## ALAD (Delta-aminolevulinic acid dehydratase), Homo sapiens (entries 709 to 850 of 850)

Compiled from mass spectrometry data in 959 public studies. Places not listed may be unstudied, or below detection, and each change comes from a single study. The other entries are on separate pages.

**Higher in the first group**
• day 14 of neuronal differentiation vs undifferentiated iPSCs [human KOLF2.1J iPSCs differentiated into neurons in culture]: 4.4x (n=5)
• day 21 of neuronal differentiation vs undifferentiated iPSCs [human KOLF2.1J iPSCs differentiated into neurons in culture]: 4.3x (n=5)
• day 28 of neuronal differentiation vs undifferentiated iPSCs [human KOLF2.1J iPSCs differentiated into neurons in culture]: 3.7x (n=5)
• day 4 of differentiation vs day 0 iPSCs [human Ff-I01 iPSCs differentiated into hepatocyte-like cells in 2D culture]: 2.2x (n=2)
• day 7 of differentiation vs day 0 iPSCs [human Ff-I01 iPSCs differentiated into hepatocyte-like cells in 2D culture]: 1.7x (n=3)
• day 9 of differentiation vs day 0 iPSCs [human Ff-I01 iPSCs differentiated into hepatocyte-like cells in 2D culture]: 2.7x (n=3)
• day 11 of differentiation vs day 0 iPSCs [human Ff-I01 iPSCs differentiated into hepatocyte-like cells in 2D culture]: 2.6x (n=3); this study has 2 more such comparisons
• apical-out suspension culture vs Matrigel culture, both in differentiation medium for 6 days [human jejunal enteroids derived from adult stem cells]: 1.7x (n=4)
• differentiation day 3 (72 h) vs proliferating myoblasts (day -1) [immortalized human KM155C25 skeletal muscle satellite cells]: 1.3x (n=3)
• differentiation day 4 (96 h) vs proliferating myoblasts (day -1) [immortalized human KM155C25 skeletal muscle satellite cells]: 1.5x (n=3)
• hepatocellular carcinoma vs intrahepatic cholangiocarcinoma on normal liver [fresh-frozen tumour tissue from patients with liver or bile duct cancers]: 4.3x (n=6)
• day 15 of differentiation vs day 0, wild type [human LUHMES cells differentiated towards neurons in culture]: quantified only in WT day 15 (n=3)
• tamoxifen-resistant (TAMR) vs parental, both serum-starved and unstimulated [human MCF7 breast cancer cells]: 2.5x (n=3)
• tamoxifen-resistant (TAMR) cells with 4-hydroxytamoxifen vs parental cells in normal medium [human MCF7 breast cancer cells]: 2.6x (n=3)
• palbociclib (7 days) vs DMSO, in serum-containing medium [human MDA-MB-231 breast cancer cells]: 1.5x (n=2)
• palbociclib (7 days) vs DMSO, serum-free medium for the last 24 h [human MDA-MB-231 breast cancer cells]: 1.4x (n=3)
• 100 nM crenolanib vs DMSO control [extracellular vesicles secreted by human MOLM-14 acute myeloid leukemia cells]: 1.5x (n=3)
• 10 nM crenolanib plus 50 nM HPI-1 vs DMSO control [extracellular vesicles secreted by human MOLM-14 acute myeloid leukemia cells]: 1.4x (n=3)
• IGF1 supplementation vs none, day 3 of differentiation [primary human myotubes differentiated in culture from skeletal muscle myoblasts in serum-free medium]: 1.6x (n=4)
• MEK inhibitor (72 h) vs DMSO [human high-grade serous ovarian cancer cells]: 1.7x (n=3)
• RMC-7977 (168 h) vs DMSO [human PANC-1 pancreatic cancer cells]: 1.5x (n=3)
• day 59 duct-like organoids vs day 13 pancreatic progenitors [pancreatic cells differentiated in vitro from human embryonic stem cell line HUES8]: 2.3x (n=3)
• PC3 prostate cancer cells vs benign RWPE-1 cells, both in MEM [human PC3 prostate cancer cells vs human RWPE-1 benign prostate epithelial cells]: 2x (n=3)
• day 8 vs day 0 of neuronal induction, 2D culture [human ReNcell neural stem cells differentiated into neurons]: 2.8x (n=2)
• day 18 vs day 0 of neuronal induction, 2D culture [human ReNcell neural stem cells differentiated into neurons]: 3.6x (n=2)
• day 8 vs day 0 of neuronal induction, 3D culture [human ReNcell neural stem cells differentiated into neurons]: 2x (n=2)
• palbociclib 6 days vs 2 days [human RPE1 cells arrested in G1 with palbociclib]: 1.3x (n=3)
• 2 days after wounding vs 1 day after wounding [full-thickness skin biopsies from leg wounds of healthy older adults]: 1.9x (n=14)
• 7 days after wounding vs 1 day after wounding [full-thickness skin biopsies from leg wounds of healthy older adults]: 1.5x (n=14)
• abrocitinib 4 weeks vs before treatment, lesional skin [skin tape strips from adults with moderate-to-severe atopic dermatitis, abrocitinib arm]: 2.2x (n=11)
• periprosthetic joint infection vs non-infectious arthroplasty failure [sonicate fluid from arthroplasty components removed at revision surgery from people]: 1.7x (n=24)
• MZ1-resistant vs parental [human SUM159 breast cancer cells]: 2.3x (n=4)
• postoperative leakage vs no leakage, day 1 after surgery [postoperative abdominal drain fluid from patients after pancreatic surgery]: 1.7x (n=14)
• SW620 vs SW480 cells [human SW620 colorectal adenocarcinoma cells vs human SW480 colorectal adenocarcinoma cells]: 1.4x (n=3)
• semantic dementia vs non-demented controls [laser-microdissected grey matter of temporal cortex from human post-mortem brain]: 2.1x (n=22)
• early-onset Alzheimer's disease vs age-matched cognitively unimpaired younger controls [post-mortem middle temporal lobe grey matter from human donors]: 2x (n=11)
• late-onset Alzheimer's disease vs age-matched cognitively unimpaired older controls [post-mortem middle temporal lobe grey matter from human donors]: 1.6x (n=31)
• 2% DMSO vs N2B27 medium without DMSO [human naive pluripotent stem cells differentiated in 2D culture toward trophectoderm]: 2.2x
• reconditioning with whole blood vs decellularized [tissue-engineered human veins]: 3.6x (n=15)
• TA shRNA knockdown vs no knockdown, both with doxycycline for 9 days [human WaGa Merkel cell carcinoma cells]: 1.6x (n=3)
• TA shRNA knockdown vs wild type (10 days) [human WaGa Merkel cell carcinoma cells]: 2.6x (n=3)

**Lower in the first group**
• thalidomide-degrader-resistant vs parental [human A1847 ovarian cancer cells]: 3.2x (n=4)
• CR-1-31-B (10 nM, 36 h) vs DMSO [human A375 melanoma cells]: 1.7x (n=4)
• TGS1 knockdown vs control shRNA [human acute myeloid leukaemia cells]: 1.7x (n=3)
• HIV-1 and SARS-CoV-2 co-infection vs mock [primary human brain astrocytes cultured from healthy cortical tissue]: 1.5x (n=3)
• EBV infection (2 days) vs uninfected [primary B cells isolated from human peripheral blood and cultured]: 2x (n=3)
• EBV infection (4 days) vs uninfected [primary B cells isolated from human peripheral blood and cultured]: 2.8x (n=3)
• EBV infection (7 days) vs uninfected [primary B cells isolated from human peripheral blood and cultured]: 3.6x (n=3)
• EBV infection (14 days) vs uninfected [primary B cells isolated from human peripheral blood and cultured]: 3.1x (n=3)
• EBV infection (28 days) vs uninfected [primary B cells isolated from human peripheral blood and cultured]: 2.7x (n=3)
• activated platelet-rich plasma vs platelet-poor plasma [blood plasma fractions of elderly patients after depletion of abundant proteins]: 1.9x (n=32)
• triple-negative breast tumor vs matched adjacent non-tumor tissue [surgically resected breast tissue from patients with triple-negative breast cancer]: 1.8x (n=9)
• primary colorectal carcinoma vs normal adjacent mucosa [colon tissue of patients with metastatic colorectal cancer]: 3.1x (n=4)
• colorectal cancer vs adenoma [colorectal carcinoma tissue vs colorectal adenoma tissue]: 1.5x (n=30)
• colorectal adenocarcinoma vs matched benign colonic mucosa [colorectal adenocarcinoma tissue of colorectal cancer patients vs colonic mucosa of colorectal cancer patients]: 1.8x (n=15)
• toxic epidermal necrolysis vs healthy skin [pan-cytokeratin-positive keratinocytes laser-microdissected from FFPE skin biopsies of people]: 1.9x (n=5)
• neoplastic parenchyma vs histologically healthy acinar parenchyma [microdissected parenchymal regions of pancreas from pancreatic ductal adenocarcinoma patients]: 1.7x (n=9)
• BRG1 knockout after 8 months vs early time point [human HCT116 colorectal cancer cells]: 1.4x (n=2)
• FLAG-UPF3A overexpression vs wild type [human HEK293 cells]: quantified only in wild type (n=4)
• high-dose deoxynivalenol vs DMSO vehicle [differentiated human HepaRG hepatocyte-like cells]: 1.6x (n=4)
• HCMV infection (72 h) vs mock, in wild-type cells [human HFF-1 foreskin fibroblasts]: 2.3x (n=4)
• HCMV infection (72 h) vs mock, in ZAP knockout cells [human HFF-1 foreskin fibroblasts]: 1.7x (n=4)
• MG132 (from 2 h after infection) vs no MG132, in vaccinia virus infection at 12 h [human HFFF-TERT fibroblasts]: 1.3x (n=3)
• narciclasine (24 h) vs DMSO [human HMC3 microglial cells]: 2.1x (n=3)
• Torin2 (24 h) vs DMSO [human HMC3 microglial cells]: 1.9x (n=3)
• NCGC-6782 (1 µM, 24 h) vs DMSO [human HT-1080 cells]: 1.7x (n=4)
• iPSC 201B7 vs parental dermal fibroblasts [human induced pluripotent stem cells 201B7 vs human dermal fibroblasts HDF1388 in culture]: 7.5x (n=3)
• lesional vs non-lesional skin of psoriasis patients [laser-microdissected inner epidermis (excluding stratum corneum) of human skin biopsies]: 1.9x (n=8)
• lesional psoriasis skin vs healthy control skin [laser-microdissected inner epidermis (excluding stratum corneum) of human skin biopsies]: 2.3x (n=8)
• JC polyomavirus infection (day 14) vs mock infection [small extracellular vesicles from the supernatant of human iPSC-derived astrocytes]: 1.6x (n=4)
• passage 0 vs day 17 of differentiation [human induced pluripotent stem cells differentiated into keratinocytes in culture]: 1.9x (n=5)
• chromophobe renal cell carcinoma tumour vs adjacent healthy kidney tissue [adjacent non-tumour kidney tissue from patients with chromophobe renal cell carcinoma]: 3.8x (n=10)
• T-cell-mediated rejection vs stable graft function control [formalin-fixed paraffin-embedded kidney transplant biopsies from patients]: 4x (n=5, technical repeats)
• hepatocellular carcinoma tumor vs adjacent non-tumor tissue [liver tissue from patients with hepatocellular carcinoma]: 3.7x (n=124)
• hepatocellular carcinoma tumor vs matched adjacent non-tumor tissue [liver tissue of hepatocellular carcinoma patients]: 1.6x (n=8)
• lymphocyte-rich hepatocellular carcinoma vs adjacent normal tissue [formalin-fixed paraffin-embedded liver tissue from patients with hepatocellular carcinoma]: 2.5x (n=13)
• hepatocellular carcinoma tumor vs adjacent non-tumorous liver [immune cell-depleted cell pellets (tumor, hepatocyte and stromal cells) from liver tissue of patients with hepatocellular carcinoma]: 2x (n=29)
• severe alcohol-related hepatitis vs healthy liver [RIPA-soluble protein fraction of human liver tissue]: 5.1x (n=11)
• alcohol-related cirrhosis vs healthy liver [RIPA-soluble protein fraction of human liver tissue]: 2.9x (n=11)
• severe alcohol-related hepatitis vs alcohol-related cirrhosis [RIPA-soluble protein fraction of human liver tissue]: 1.7x (n=12)
• severe alcohol-related hepatitis vs healthy liver [RIPA-insoluble protein fraction of human liver tissue]: 3.3x (n=11)
• lung adenocarcinoma vs matched adjacent normal lung [surgically resected lung tissue from lung adenocarcinoma patients]: 1.8x (n=22)
• lung tumor vs normal tumor-adjacent tissue [lung tissue of non-small cell lung cancer patients]: 2.7x (n=25)
• FGF2 (24 h) vs control [human MCF-7 breast cancer cells]: 1.6x (n=3)
• TR-57 (150 nM, 48 h) vs DMSO vehicle [human MDA-MB-231 triple-negative breast cancer cells]: 1.9x (n=11)
• acinar cell carcinoma vs normal [formalin-fixed paraffin-embedded pancreas tissue from people]: 1.6x (n=9)
• pancreatoblastoma vs normal [formalin-fixed paraffin-embedded pancreas tissue from people]: 2.5x (n=9)
• pancreatic ductal adenocarcinoma vs normal [formalin-fixed paraffin-embedded pancreas tissue from people]: 2.1x (n=9)
• long-term zinc treatment vs untreated [human PC-3 prostate cancer cells]: 2.1x (n=3)
• blood frozen at -80 °C for 21 days vs fresh, ghosts [hemoglobin-depleted erythrocyte ghosts from human donor blood]: 46x (n=3)
• blood frozen at -80 °C for 21 days vs fresh, extruded vesicles [erythrocyte membrane vesicles extruded from ghosts of human donor erythrocytes]: 52x (n=3)
• blood frozen at -80 °C for 21 days vs fresh, ultracentrifuged vesicles [erythrocyte membrane vesicles from human donor erythrocytes, purified by ultracentrifugation on a citrate cushion]: 17x (n=3)
• 48 h after enzymatic dissociation vs undissociated monolayer [human induced pluripotent stem cell-derived retinal pigment epithelium monolayers]: 1.5x (n=3)
• enlarged cells vs contact-inhibited cells, both in palbociclib for 6 days [human RPE1 cells arrested in G1 with palbociclib]: 1.4x (n=3)
• salivary duct carcinoma vs non-tumoral tissue [FFPE salivary gland tissue from patients]: 4.4x (n=3)
• lapatinib plus human serum vs lapatinib alone [human SK-BR-3 breast cancer cells]: 1.6x (n=2)
• 500 nM decitabine vs untreated [human SKOV3-IP1 ovarian cancer cells]: 2x (n=3)
• chronic vs acute stimulation at day 6 [in vitro stimulated primary human T cells]: 23x (n=3)
• GPX1 shRNA knockdown vs non-targeting control shRNA [human T-5H-FC#1 myxoid liposarcoma model cells transduced with lentiviral shRNA, grown as adherent monolayer cultures]: 1.9x (n=3)
• TBXT-inhibiting DARPin D4 vs control DARPin E3_5, both with non-targeting sgRNA [human UM-Chor1 chordoma cells expressing Cas9]: 1.8x (n=3)
• TBXT-inhibiting DARPin D4 vs control DARPin E3_5, both with IGFBP3 knockout [human UM-Chor1 chordoma cells expressing Cas9]: 1.7x (n=3)

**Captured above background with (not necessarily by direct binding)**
• 3xFLAG-SidL-H571A pull-down vs 3xFLAG-GFP pull-down [anti-FLAG pull-downs from human HEK293T cells transfected with 3xFLAG-tagged constructs]: quantified only in SidL-H571A bait (n=3)

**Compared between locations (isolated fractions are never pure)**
• embryonal carcinoma cells vs foreskin fibroblasts [Homo sapiens]: 3.9x lower (n=3)
• primary adipocytes vs stromal vascular fraction [Homo sapiens]: 2.1x higher (n=7)
• blood outgrowth endothelial cells vs umbilical vein endothelial cells, both untreated [Homo sapiens]: 1.8x higher (n=3)
• density fraction 4 (endo-lysosomal-enriched EVs) vs fraction 1 (plasma membrane-enriched EVs) [extracellular vesicles isolated by density gradient from postmortem brain tissue of individuals with Alzheimer's disease]: 2.3x lower (n=8)
• density fraction 8 vs fraction 1 [extracellular vesicles isolated by density gradient from postmortem brain tissue of individuals with Alzheimer's disease]: 3.1x lower (n=5)
• immune-enriched vs tumor-enriched cellular neighborhood [archival FFPE triple-negative breast cancer tissue, laser-microdissected cellular neighborhoods]: 2.7x higher (n=4)
• nucleus vs cytosol, resting cells [Homo sapiens CD4+ T cells]: 3x lower (n=3)
• membrane/organelle fraction vs cytosol, resting cells [Homo sapiens CD4+ T cells]: 2.3x lower (n=3)
• isolated cerebral vessels vs bulk cortical tissue [cortical brain tissue of healthy adult humans]: 4.9x lower (n=4)
• exomeres vs extracellular vesicle pellet, 2D culture [conditioned medium of human DiFi colorectal cancer cells]: quantified only in Exomere 2D (n=3)
• exomeres vs extracellular vesicle pellet, 3D culture [conditioned medium of human DiFi colorectal cancer cells]: 4.1x higher (n=3)
• embryonic stem cells vs foreskin fibroblasts [Homo sapiens]: 10x lower (n=3)
• fibroblastic foci vs IPF alveoli [laser-capture microdissected formalin-fixed lung tissue from humans]: 2.8x lower (n=12)
• foreskin fibroblasts vs H9 embryonic stem cells [Homo sapiens]: 2.3x higher (n=3)
• foreskin fibroblasts vs HS980 embryonic stem cells [Homo sapiens]: 1.8x higher (n=3)
• hepatic stellate cells vs hepatocytes [Homo sapiens]: 29x lower (n=3)
• HepG2 cells vs PH5CH hepatocytes [Homo sapiens]: 2.7x higher (n=3)
• HLE cells vs PH5CH hepatocytes [Homo sapiens]: 2.2x lower (n=3)
• hiPS cells vs HEK293 cells, both carrying inducible KRAB-dCas9 [Homo sapiens]: 2.8x lower (n=3)
• liver sinusoidal endothelial cells vs hepatocytes [Homo sapiens]: 28x lower (n=3)
• low-density vs normal-density neutrophils, both after surgery [Homo sapiens]: 3.7x lower (n=4)
• MoVes vs small EVs [extracellular vesicles from human MDA-MB-231 breast cancer cells]: 2.5x higher (n=3)
• ductal organoids vs exocrine tissue [Homo sapiens]: 4.7x lower (n=2)
• islets vs exocrine tissue, non-pregnant [Homo sapiens]: 1.9x lower (n=6)
• red blood cells vs dermal interstitial fluid [Homo sapiens]: 38x higher (n=5)
• skull vs pelvis [Homo sapiens]: 1.5x higher (n=15)
• skull vs vertebra [Homo sapiens]: 1.6x higher (n=15)
• fibroblast-like synoviocytes vs mesenchymal stromal cells [Homo sapiens]: 1.8x higher (n=5)
• extracellular vesicles vs whole cell lysate [Homo sapiens trophectoderm stem cells]: 1.7x higher (n=6)
• whole adipose tissue vs stromal vascular fraction [Homo sapiens]: 2.4x higher (n=7)
• white matter vs cortex in control brain [laser-microdissected formalin-fixed post-mortem human brain tissue]: 3x higher (n=3)

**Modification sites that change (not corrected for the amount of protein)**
• S214 phosphorylation (P13716): MRTX1257 (72 h) vs DMSO [human NCI-H358 lung cancer cells]: 1.5x higher (n=4)
• S214 phosphorylation (P13716): MRTX1257 (24 h) vs DMSO [human MIA PaCa-2 pancreatic cancer cells]: 1.4x higher (n=4)
• S214 phosphorylation (P13716): differentiated adipocytes (solvent) vs preadipocytes [differentiated human SGBS adipocytes at day 12 vs human SGBS preadipocytes]: 2.2x higher (n=4)
• S214 phosphorylation (P13716): 4 days vs 0 min of differentiation [human pluripotent stem cells differentiating into cerebral organoids]: 1.3x higher (n=4)
• S215 phosphorylation (P13716): MRTX1257 (24 h) vs DMSO [human NCI-H358 lung cancer cells]: 1.6x higher (n=4)
• S215 phosphorylation (P13716): MRTX1257 (72 h) vs DMSO [human NCI-H358 lung cancer cells]: 1.8x higher (n=4)
• S215 phosphorylation (P13716): MRTX1257 (24 h) vs DMSO [human MIA PaCa-2 pancreatic cancer cells]: 1.3x higher (n=4)
• S215 phosphorylation (P13716): 2 µM rosiglitazone vs solvent control [differentiated human SGBS adipocytes at day 12]: 5.4x lower (n=4)
• S215 phosphorylation (P13716): differentiated adipocytes (solvent) vs preadipocytes [differentiated human SGBS adipocytes at day 12 vs human SGBS preadipocytes]: quantified only in solvent (n=4)